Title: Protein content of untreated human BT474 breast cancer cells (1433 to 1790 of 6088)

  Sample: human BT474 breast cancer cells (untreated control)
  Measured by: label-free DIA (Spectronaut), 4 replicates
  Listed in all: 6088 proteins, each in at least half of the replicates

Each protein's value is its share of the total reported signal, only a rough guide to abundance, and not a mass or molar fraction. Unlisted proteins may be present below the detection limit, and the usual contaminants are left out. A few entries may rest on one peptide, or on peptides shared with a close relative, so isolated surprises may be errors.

1433. Propionyl-CoA carboxylase beta chain, mitochondrial (PCCB)	110 ppm
1434. DNA-directed RNA polymerase III subunit RPC2 (POLR3B)	110 ppm
1435. Tyrosine-protein kinase Yes (YES1)	110 ppm
1436. Tetratricopeptide repeat protein 1 (TTC1)	110 ppm
1437. Symplekin (SYMPK)	110 ppm
1438. Glycogen synthase kinase-3 beta (GSK3B)	110 ppm
1439. Signal transducer and activator of transcription 1-alpha/beta (STAT1)	110 ppm
1440. Choline-phosphate cytidylyltransferase A (PCYT1A)	110 ppm
1441. THO complex subunit 2 (THOC2)	110 ppm
1442. DnaJ homolog subfamily C member 7 (DNAJC7)	110 ppm
1443. ATP-binding cassette sub-family F member 2 (ABCF2)	110 ppm
1444. Probable aminopeptidase NPEPL1 (NPEPL1)	110 ppm
1445. Glycylpeptide N-tetradecanoyltransferase 1 (NMT1)	110 ppm
1446. Protein ZNRD2 (ZNRD2)	110 ppm
1447. Sialidase-1 (NEU1)	110 ppm
1448. RNA-binding protein 25 (RBM25)	110 ppm
1449. Small ribosomal subunit protein bS1m (MRPS28)	110 ppm
1450. Calcium homeostasis endoplasmic reticulum protein (CHERP)	110 ppm
1451. Transportin-2 (TNPO2)	110 ppm
1452. Uridine-cytidine kinase 2 (UCK2)	110 ppm
1453. Inositol-tetrakisphosphate 1-kinase (ITPK1)	110 ppm
1454. Ketosamine-3-kinase (FN3KRP)	110 ppm
1455. Ataxin-7-like protein 3B (ATXN7L3B)	110 ppm
1456. Bis(5'-nucleosyl)-tetraphosphatase [asymmetrical] (NUDT2)	110 ppm
1457. COP9 signalosome complex subunit 5 (COPS5)	110 ppm
1458. CD2-associated protein (CD2AP)	110 ppm
1459. Regulation of nuclear pre-mRNA domain-containing protein 1A (RPRD1A)	110 ppm
1460. 3'(2'),5'-bisphosphate nucleotidase 1 (BPNT1)	110 ppm
1461. Medium-chain specific acyl-CoA dehydrogenase, mitochondrial (ACADM)	110 ppm
1462. Mevalonate kinase (MVK)	110 ppm
1463. RAC-alpha serine/threonine-protein kinase (AKT1)	110 ppm
1464. Methylcrotonoyl-CoA carboxylase subunit alpha, mitochondrial (MCCC1)	110 ppm
1465. Methyltransferase-like 26 (METTL26)	110 ppm
1466. Small ribosomal subunit protein mS26 (MRPS26)	110 ppm
1467. Peflin (PEF1)	110 ppm
1468. Protein SON (SON)	110 ppm
1469. SWI/SNF complex subunit SMARCC1 (SMARCC1)	110 ppm
1470. Dehydrogenase/reductase SDR family member 11 (DHRS11)	110 ppm
1471. Sorting nexin-6 (SNX6)	110 ppm
1472. FAD synthase (FLAD1)	110 ppm
1473. Arfaptin-2 (ARFIP2)	110 ppm
1474. Cytosolic purine 5'-nucleotidase (NT5C2)	110 ppm
1475. Lysosomal alpha-mannosidase (MAN2B1)	110 ppm
1476. Receptor-type tyrosine-protein phosphatase F (PTPRF)	110 ppm
1477. Heat shock factor-binding protein 1 (HSBP1)	110 ppm
1478. Activity-dependent neuroprotector homeobox protein (ADNP)	110 ppm
1479. Early endosome antigen 1 (EEA1)	110 ppm
1480. C-terminal-binding protein 2 (CTBP2)	110 ppm
1481. Double-strand break repair protein MRE11 (MRE11)	110 ppm
1482. Deaminated glutathione amidase (NIT1)	110 ppm
1483. Guanine nucleotide-binding protein G(s) subunit alpha isoforms XLas (GNAS)	110 ppm
1484. Vesicular integral-membrane protein VIP36 (LMAN2)	110 ppm
1485. Protein scribble homolog (SCRIB)	100 ppm
1486. Protein phosphatase 1 regulatory subunit 12A (PPP1R12A)	100 ppm
1487. Geranylgeranyl transferase type-2 subunit alpha (RABGGTA)	100 ppm
1488. Mitochondrial fission 1 protein (FIS1)	100 ppm
1489. Ester hydrolase C11orf54 (C11orf54)	100 ppm
1490. m7GpppX diphosphatase (DCPS)	100 ppm
1491. Methylosome subunit pICln (CLNS1A)	100 ppm
1492. U6 snRNA-associated Sm-like protein LSm7 (LSM7)	100 ppm
1493. Scaffold attachment factor B2 (SAFB2)	100 ppm
1494. Peptidyl-prolyl cis-trans isomerase NIMA-interacting 1 (PIN1)	100 ppm
1495. Transcobalamin-1 (TCN1)	100 ppm
1496. Metallothionein-2 (MT2A)	100 ppm
1497. Telomerase RNA component interacting RNase (TRIR)	100 ppm
1498. Neurolysin, mitochondrial (NLN)	100 ppm
1499. PDZ domain-containing protein GIPC1 (GIPC1)	100 ppm
1500. Sorting nexin-12 (SNX12)	100 ppm
1501. Structural maintenance of chromosomes protein 2 (SMC2)	100 ppm
1502. Golgi to ER traffic protein 4 homolog (GET4)	100 ppm
1503. Immortalization up-regulated protein (IMUP)	100 ppm
1504. Dual specificity mitogen-activated protein kinase kinase 2 (MAP2K2)	100 ppm
1505. Proteasome adapter and scaffold protein ECM29 (ECPAS)	100 ppm
1506. DNA topoisomerase 2-beta (TOP2B)	100 ppm
1507. Replication factor C subunit 4 (RFC4)	100 ppm
1508. WD repeat-containing protein 26 (WDR26)	100 ppm
1509. Sorting nexin-1 (SNX1)	100 ppm
1510. Phosphatidylinositol 3,4,5-trisphosphate 5-phosphatase 2 (INPPL1)	100 ppm
1511. Zinc finger Ran-binding domain-containing protein 2 (ZRANB2)	100 ppm
1512. Thymidine kinase, cytosolic (TK1)	100 ppm
1513. E3 ubiquitin-protein ligase RNF114 (RNF114)	100 ppm
1514. Protein phosphatase 1A (PPM1A)	100 ppm
1515. NudC domain-containing protein 2 (NUDCD2)	100 ppm
1516. Nuclear pore complex protein Nup98-Nup96 (NUP98)	100 ppm
1517. AP-3 complex subunit delta-1 (AP3D1)	100 ppm
1518. Fanconi anemia group I protein (FANCI)	100 ppm
1519. Angio-associated migratory cell protein (AAMP)	100 ppm
1520. Fatty acid-binding protein 5 (FABP5)	100 ppm
1521. Signal recognition particle subunit SRP54 (SRP54)	100 ppm
1522. Ras-related protein Ral-B (RALB)	100 ppm
1523. Myb-binding protein 1A (MYBBP1A)	100 ppm
1524. Complement factor H (CFH)	100 ppm
1525. Mediator of RNA polymerase II transcription subunit 24 (MED24)	100 ppm
1526. E3 SUMO-protein ligase PIAS4 (PIAS4)	100 ppm
1527. Peptidyl-prolyl cis-trans isomerase F, mitochondrial (PPIF)	100 ppm
1528. Thimet oligopeptidase (THOP1)	100 ppm
1529. Probable helicase senataxin (SETX)	100 ppm
1530. General transcription factor 3C polypeptide 1 (GTF3C1)	99 ppm
1531. Protein FAM91A1 (FAM91A1)	99 ppm
1532. Pyrroline-5-carboxylate reductase 3 (PYCR3)	99 ppm
1533. Putative nucleoside diphosphate kinase (NME2P1)	99 ppm
1534. SWI/SNF-related matrix-associated actin-dependent regulator of chromatin subfamily A member 5 (SMARCA5)	99 ppm
1535. E3 ubiquitin-protein ligase RNF213 (RNF213)	98 ppm
1536. Aldehyde dehydrogenase family 16 member A1 (ALDH16A1)	98 ppm
1537. Cathepsin Z (CTSZ)	98 ppm
1538. COP9 signalosome complex subunit 8 (COPS8)	98 ppm
1539. KIF-binding protein (KIFBP)	98 ppm
1540. Protein HGH1 homolog (HGH1)	98 ppm
1541. tRNA N6-adenosine threonylcarbamoyltransferase (OSGEP)	98 ppm
1542. Small ribosomal subunit protein mS23 (MRPS23)	98 ppm
1543. ATP-binding cassette sub-family F member 3 (ABCF3)	98 ppm
1544. Tripeptidyl-peptidase 2 (TPP2)	98 ppm
1545. Serine dehydratase-like (SDSL)	98 ppm
1546. Cell division cycle protein 16 homolog (CDC16)	98 ppm
1547. Serine/threonine-protein phosphatase 6 regulatory subunit 3 (PPP6R3)	97 ppm
1548. DNA mismatch repair protein Msh2 (MSH2)	97 ppm
1549. Autophagy-related protein 2 homolog A (ATG2A)	97 ppm
1550. Serine/threonine-protein phosphatase 2A 55 kDa regulatory subunit B alpha isoform (PPP2R2A)	97 ppm
1551. Midkine (MDK)	97 ppm
1552. Pre-mRNA cleavage complex 2 protein Pcf11 (PCF11)	96 ppm
1553. Rap1 GTPase-GDP dissociation stimulator 1 (RAP1GDS1)	96 ppm
1554. Voltage-dependent calcium channel gamma-6 subunit (CACNG6)	96 ppm
1555. RILP-like protein 1 (RILPL1)	96 ppm
1556. Pre-mRNA-processing factor 40 homolog A (PRPF40A)	96 ppm
1557. Calcium-regulated heat-stable protein 1 (CARHSP1)	96 ppm
1558. La-related protein 7 (LARP7)	96 ppm
1559. Inositol monophosphatase 2 (IMPA2)	96 ppm
1560. Endoribonuclease Dicer (DICER1)	96 ppm
1561. Microtubule-associated protein 4 (MAP4)	96 ppm
1562. Major vault protein (MVP)	96 ppm
1563. Protein Dr1 (DR1)	95 ppm
1564. Ribose-phosphate pyrophosphokinase 1 (PRPS1)	95 ppm
1565. Bifunctional polynucleotide phosphatase/kinase (PNKP)	95 ppm
1566. Nuclear pore complex protein Nup133 (NUP133)	95 ppm
1567. Cullin-2 (CUL2)	95 ppm
1568. Scaffold protein ILK (ILK)	95 ppm
1569. Protein DEK (DEK)	95 ppm
1570. Acyl-coenzyme A diphosphatase NUDT19 (NUDT19)	95 ppm
1571. Small ribosomal subunit protein mS34 (MRPS34)	95 ppm
1572. 3'-5' exoribonuclease HELZ2 (HELZ2)	95 ppm
1573. Rho GDP-dissociation inhibitor 2 (ARHGDIB)	94 ppm
1574. Ras-related protein Rab-27B (RAB27B)	94 ppm
1575. Liprin-alpha-1 (PPFIA1)	94 ppm
1576. Exocyst complex component 5 (EXOC5)	94 ppm
1577. Pirin (PIR)	94 ppm
1578. Exportin-5 (XPO5)	94 ppm
1579. Translin-associated protein X (TSNAX)	94 ppm
1580. Ribosome-recycling factor, mitochondrial (MRRF)	94 ppm
1581. Far upstream element-binding protein 3 (FUBP3)	94 ppm
1582. Surfeit locus protein 4 (SURF4)	94 ppm
1583. Developmentally-regulated GTP-binding protein 2 (DRG2)	93 ppm
1584. Ubiquitin carboxyl-terminal hydrolase 10 (USP10)	93 ppm
1585. Nuclear pore complex protein Nup205 (NUP205)	93 ppm
1586. Small ribosomal subunit protein uS2m (MRPS2)	93 ppm
1587. MOB kinase activator 1B (MOB1B)	93 ppm
1588. Synaptophysin-like protein 1 (SYPL1)	93 ppm
1589. General transcription factor 3C polypeptide 4 (GTF3C4)	93 ppm
1590. Inverted formin-2 (INF2)	93 ppm
1591. Dipeptidyl peptidase 2 (DPP7)	93 ppm
1592. Serine/threonine-protein phosphatase 6 catalytic subunit (PPP6C)	92 ppm
1593. ATP-dependent 6-phosphofructokinase, muscle type (PFKM)	92 ppm
1594. Prostaglandin reductase 1 (PTGR1)	92 ppm
1595. Splicing factor 3B subunit 6 (SF3B6)	92 ppm
1596. Serpin B9 (SERPINB9)	92 ppm
1597. Hydroxyacylglutathione hydrolase, mitochondrial (HAGH)	92 ppm
1598. Mitochondrial import inner membrane translocase subunit Tim13 (TIMM13)	92 ppm
1599. U4/U6 small nuclear ribonucleoprotein Prp31 (PRPF31)	92 ppm
1600. Endophilin-A2 (SH3GL1)	91 ppm
1601. HEAT repeat-containing protein 5B (HEATR5B)	91 ppm
1602. E3 UFM1-protein ligase 1 (UFL1)	91 ppm
1603. General transcription factor 3C polypeptide 2 (GTF3C2)	91 ppm
1604. Splicing factor 3B subunit 4 (SF3B4)	91 ppm
1605. N-terminal kinase-like protein (SCYL1)	91 ppm
1606. Nucleoplasmin-3 (NPM3)	91 ppm
1607. Unconventional myosin-XVIIIa (MYO18A)	91 ppm
1608. AP-1 complex subunit gamma-like 2 (AP1G2)	91 ppm
1609. Ataxin-10 (ATXN10)	91 ppm
1610. Kinetochore-associated protein 1 (KNTC1)	91 ppm
1611. Serine/arginine-rich splicing factor 9 (SRSF9)	91 ppm
1612. NEDD8-activating enzyme E1 catalytic subunit (UBA3)	91 ppm
1613. Clathrin interactor 1 (CLINT1)	91 ppm
1614. Lysosomal alpha-glucosidase (GAA)	91 ppm
1615. Beta-arrestin-1 (ARRB1)	90 ppm
1616. Ubiquitin-conjugating enzyme E2 A (UBE2A)	90 ppm
1617. Neudesin (NENF)	90 ppm
1618. Adenylate kinase 4, mitochondrial (AK4)	90 ppm
1619. Ubiquilin-2 (UBQLN2)	90 ppm
1620. Protein S100-A10 (S100A10)	90 ppm
1621. Sepiapterin reductase (SPR)	90 ppm
1622. FLYWCH family member 2 (FLYWCH2)	90 ppm
1623. Y-box-binding protein 3 (YBX3)	90 ppm
1624. Iron-sulfur cluster transfer protein NUBPL (NUBPL)	90 ppm
1625. N-alpha-acetyltransferase 10 (NAA10)	90 ppm
1626. Ribosomal L1 domain-containing protein 1 (RSL1D1)	90 ppm
1627. Death-inducer obliterator 1 (DIDO1)	90 ppm
1628. Dynein light chain Tctex-type 1 (DYNLT1)	90 ppm
1629. D-aminoacyl-tRNA deacylase 1 (DTD1)	89 ppm
1630. Protein BRICK1 (BRK1)	89 ppm
1631. Tripartite motif-containing protein 5 (TRIM5)	89 ppm
1632. NEDD8-activating enzyme E1 regulatory subunit (NAE1)	89 ppm
1633. Pseudouridine-5'-phosphatase (PUDP)	89 ppm
1634. WD40 repeat-containing protein SMU1 (SMU1)	89 ppm
1635. Probable ATP-dependent RNA helicase DDX27 (DDX27)	89 ppm
1636. Translation machinery-associated protein 7 (TMA7)	89 ppm
1637. Lipoma-preferred partner (LPP)	89 ppm
1638. Tether containing UBX domain for GLUT4 (ASPSCR1)	89 ppm
1639. RWD domain-containing protein 1 (RWDD1)	89 ppm
1640. La-related protein 1 (LARP1)	89 ppm
1641. Periplakin (PPL)	89 ppm
1642. Peptidyl-prolyl cis-trans isomerase NIMA-interacting 4 (PIN4)	89 ppm
1643. Ras-related protein Rab-10 (RAB10)	89 ppm
1644. LLGL scribble cell polarity complex component 2 (LLGL2)	89 ppm
1645. Zinc finger C2HC domain-containing protein 1A (ZC2HC1A)	89 ppm
1646. Charged multivesicular body protein 4b (CHMP4B)	89 ppm
1647. Charged multivesicular body protein 1a (CHMP1A)	88 ppm
1648. Bcl-2-associated transcription factor 1 (BCLAF1)	88 ppm
1649. DnaJ homolog subfamily C member 10 (DNAJC10)	88 ppm
1650. Structural maintenance of chromosomes protein 1A (SMC1A)	88 ppm
1651. Brefeldin A-inhibited guanine nucleotide-exchange protein 2 (ARFGEF2)	88 ppm
1652. PHD finger-like domain-containing protein 5A (PHF5A)	88 ppm
1653. Ubiquitin-like-conjugating enzyme ATG3 (ATG3)	88 ppm
1654. PDZ and LIM domain protein 5 (PDLIM5)	88 ppm
1655. Non-histone chromosomal protein HMG-17 (HMGN2)	88 ppm
1656. General transcription factor 3C polypeptide 5 (GTF3C5)	88 ppm
1657. EH domain-containing protein 4 (EHD4)	88 ppm
1658. Copper chaperone for superoxide dismutase (CCS)	88 ppm
1659. Small ribosomal subunit protein mS39 (PTCD3)	87 ppm
1660. Arf-GAP with coiled-coil, ANK repeat and PH domain-containing protein 2 (ACAP2)	87 ppm
1661. Large ribosomal subunit protein uL23m (MRPL23)	87 ppm
1662. Ras-related protein Rab-35 (RAB35)	87 ppm
1663. Iron-sulfur cluster assembly 2 homolog, mitochondrial (ISCA2)	87 ppm
1664. Cullin-4A (CUL4A)	87 ppm
1665. DNA-directed RNA polymerases I, II, and III subunit RPABC5 (POLR2L)	87 ppm
1666. Actin-binding protein WASF2 (WASF2)	87 ppm
1667. Thymocyte nuclear protein 1 (THYN1)	87 ppm
1668. Replication factor C subunit 5 (RFC5)	87 ppm
1669. Golgi reassembly-stacking protein 2 (GORASP2)	87 ppm
1670. Cytospin-A (SPECC1L)	87 ppm
1671. Core-binding factor subunit beta (CBFB)	87 ppm
1672. Rab GTPase-binding effector protein 1 (RABEP1)	87 ppm
1673. Sterol-4-alpha-carboxylate 3-dehydrogenase, decarboxylating (NSDHL)	87 ppm
1674. c-Myc-binding protein (MYCBP)	87 ppm
1675. SAP domain-containing ribonucleoprotein (SARNP)	87 ppm
1676. UDP-glucose:glycoprotein glucosyltransferase 1 (UGGT1)	87 ppm
1677. Protein FAM136A (FAM136A)	87 ppm
1678. Kinesin-like protein KIF11 (KIF11)	86 ppm
1679. Apoptotic chromatin condensation inducer in the nucleus (ACIN1)	86 ppm
1680. Charged multivesicular body protein 1b (CHMP1B)	86 ppm
1681. Phosducin-like protein 3 (PDCL3)	86 ppm
1682. BLOC-2 complex member HPS6 (HPS6)	86 ppm
1683. SCY1-like protein 2 (SCYL2)	86 ppm
1684. UPF0598 protein C8orf82 (C8orf82)	86 ppm
1685. Mitogen-activated protein kinase kinase kinase kinase 4 (MAP4K4)	86 ppm
1686. 5'-deoxynucleotidase HDDC2 (HDDC2)	86 ppm
1687. Intersectin-1 (ITSN1)	86 ppm
1688. Tubulin beta-8 chain (TUBB8)	86 ppm
1689. Ral GTPase-activating protein subunit beta (RALGAPB)	86 ppm
1690. tRNA methyltransferase 10 homolog C (TRMT10C)	86 ppm
1691. Alpha-taxilin (TXLNA)	86 ppm
1692. Polymerase delta-interacting protein 2 (POLDIP2)	86 ppm
1693. E3 ubiquitin-protein ligase HERC2 (HERC2)	86 ppm
1694. DDB1- and CUL4-associated factor 7 (DCAF7)	86 ppm
1695. Treacle protein (TCOF1)	86 ppm
1696. Thioredoxin domain-containing protein 12 (TXNDC12)	86 ppm
1697. WD repeat-containing protein 5 (WDR5)	86 ppm
1698. Dr1-associated corepressor (DRAP1)	86 ppm
1699. NADP-dependent malic enzyme (ME1)	86 ppm
1700. Short/branched chain specific acyl-CoA dehydrogenase, mitochondrial (ACADSB)	85 ppm
1701. Galactokinase (GALK1)	85 ppm
1702. Helicase SRCAP (SRCAP)	85 ppm
1703. Phosphatidylinositol transfer protein alpha isoform (PITPNA)	85 ppm
1704. BAG family molecular chaperone regulator 5 (BAG5)	85 ppm
1705. Apoptosis-associated speck-like protein containing a CARD (PYCARD)	85 ppm
1706. Serine/threonine-protein kinase 4 (STK4)	85 ppm
1707. CTP synthase 1 (CTPS1)	85 ppm
1708. Zinc phosphodiesterase ELAC protein 2 (ELAC2)	85 ppm
1709. Growth factor receptor-bound protein 2 (GRB2)	85 ppm
1710. Ubiquitin carboxyl-terminal hydrolase 48 (USP48)	85 ppm
1711. Tripartite motif-containing protein 3 (TRIM3)	85 ppm
1712. DNA polymerase alpha catalytic subunit (POLA1)	85 ppm
1713. CD2 antigen cytoplasmic tail-binding protein 2 (CD2BP2)	85 ppm
1714. SEC23-interacting protein (SEC23IP)	85 ppm
1715. Tumor protein D53 (TPD52L1)	85 ppm
1716. Serine/threonine-protein kinase OSR1 (OXSR1)	84 ppm
1717. Calcyphosin (CAPS)	84 ppm
1718. Rho guanine nucleotide exchange factor 7 (ARHGEF7)	84 ppm
1719. 2-iminobutanoate/2-iminopropanoate deaminase (RIDA)	84 ppm
1720. Neurofibromin (NF1)	84 ppm
1721. Proteasome assembly chaperone 2 (PSMG2)	84 ppm
1722. Interferon-induced 35 kDa protein (IFI35)	84 ppm
1723. Protein PRRC2C (PRRC2C)	84 ppm
1724. ADP-ribosylation factor GTPase-activating protein 1 (ARFGAP1)	84 ppm
1725. Sequestosome-1 (SQSTM1)	84 ppm
1726. 5'-3' exonuclease PLD3 (PLD3)	84 ppm
1727. Importin subunit alpha-5 (KPNA1)	84 ppm
1728. Serine/threonine-protein kinase Nek9 (NEK9)	84 ppm
1729. Inositol monophosphatase 1 (IMPA1)	84 ppm
1730. UDP-N-acetylhexosamine pyrophosphorylase (UAP1)	84 ppm
1731. SR-related and CTD-associated factor 4 (SCAF4)	83 ppm
1732. Proteasome assembly chaperone 1 (PSMG1)	83 ppm
1733. Peptidyl-prolyl cis-trans isomerase E (PPIE)	83 ppm
1734. Ubiquitin domain-containing protein UBFD1 (UBFD1)	83 ppm
1735. Hydroxysteroid 11-beta-dehydrogenase 1-like protein (HSD11B1L)	83 ppm
1736. Epidermal growth factor receptor substrate 15-like 1 (EPS15L1)	83 ppm
1737. Neuronal cell adhesion molecule (NRCAM)	83 ppm
1738. Kinectin (KTN1)	83 ppm
1739. MAPK-interacting and spindle-stabilizing protein-like (MAPK1IP1L)	83 ppm
1740. L-aminoadipate-semialdehyde dehydrogenase-phosphopantetheinyl transferase (AASDHPPT)	83 ppm
1741. ADP-ribosylation factor GTPase-activating protein 2 (ARFGAP2)	83 ppm
1742. DnaJ homolog subfamily C member 13 (DNAJC13)	83 ppm
1743. Thiosulfate sulfurtransferase (TST)	83 ppm
1744. Golgin subfamily B member 1 (GOLGB1)	83 ppm
1745. 2',5'-phosphodiesterase 12 (PDE12)	82 ppm
1746. Methylmalonyl-CoA mutase, mitochondrial (MMUT)	82 ppm
1747. Coiled-coil-helix-coiled-coil-helix domain-containing protein 2 (CHCHD2)	82 ppm
1748. Luc7-like protein 3 (LUC7L3)	82 ppm
1749. THO complex subunit 6 (THOC6)	82 ppm
1750. Nucleoporin SEH1 (SEH1L)	82 ppm
1751. Tight junction protein 2 (TJP2)	82 ppm
1752. Ubiquitin-fold modifier 1 (UFM1)	82 ppm
1753. Conserved oligomeric Golgi complex subunit 3 (COG3)	82 ppm
1754. Protein-lysine N-trimethyltransferase SMYD5 (SMYD5)	82 ppm
1755. Carnitine O-palmitoyltransferase 2, mitochondrial (CPT2)	82 ppm
1756. GrpE protein homolog 1, mitochondrial (GRPEL1)	82 ppm
1757. Ubiquitin-conjugating enzyme E2 T (UBE2T)	82 ppm
1758. Dihydropyrimidinase-related protein 5 (DPYSL5)	82 ppm
1759. Polyribonucleotide nucleotidyltransferase 1, mitochondrial (PNPT1)	82 ppm
1760. Extended synaptotagmin-2 (ESYT2)	82 ppm
1761. Vacuolar protein sorting-associated protein 4A (VPS4A)	82 ppm
1762. Cyclin-K (CCNK)	82 ppm
1763. Glutaredoxin-3 (GLRX3)	82 ppm
1764. Interferon regulatory factor 2-binding protein 2 (IRF2BP2)	81 ppm
1765. Protein unc-13 homolog B (UNC13B)	81 ppm
1766. Transcription factor BTF3 (BTF3)	81 ppm
1767. Ubiquitin carboxyl-terminal hydrolase 47 (USP47)	81 ppm
1768. ERO1-like protein alpha (ERO1A)	81 ppm
1769. Latexin (LXN)	81 ppm
1770. Palladin (PALLD)	81 ppm
1771. Methyl-CpG-binding domain protein 2 (MBD2)	81 ppm
1772. Adipocyte plasma membrane-associated protein (APMAP)	81 ppm
1773. Isochorismatase domain-containing protein 1 (ISOC1)	81 ppm
1774. Lysophospholipase-like protein 1 (LYPLAL1)	81 ppm
1775. Phosphoribosyl pyrophosphate synthase-associated protein 2 (PRPSAP2)	81 ppm
1776. Mitochondrial intermediate peptidase (MIPEP)	81 ppm
1777. Phosphatidylinositol transfer protein beta isoform (PITPNB)	81 ppm
1778. Serpin B8 (SERPINB8)	80 ppm
1779. Ras-related protein Rab-5C (RAB5C)	80 ppm
1780. Putative protein-lysine deacylase ABHD14B (ABHD14B)	80 ppm
1781. Protein LZIC (LZIC)	80 ppm
1782. Cytosolic Fe-S cluster assembly factor NUBP2 (NUBP2)	80 ppm
1783. Scaffold attachment factor B1 (SAFB)	80 ppm
1784. NAD kinase 2, mitochondrial (NADK2)	80 ppm
1785. Trafficking protein particle complex subunit 1 (TRAPPC1)	80 ppm
1786. Leucine-rich repeat flightless-interacting protein 2 (LRRFIP2)	80 ppm
1787. Translation initiation factor eIF2B subunit epsilon (EIF2B5)	80 ppm
1788. Transcription elongation factor SPT5 (SUPT5H)	80 ppm
1789. mRNA turnover protein 4 homolog (MRTO4)	80 ppm
1790. Thioredoxin reductase 2, mitochondrial (TXNRD2)	80 ppm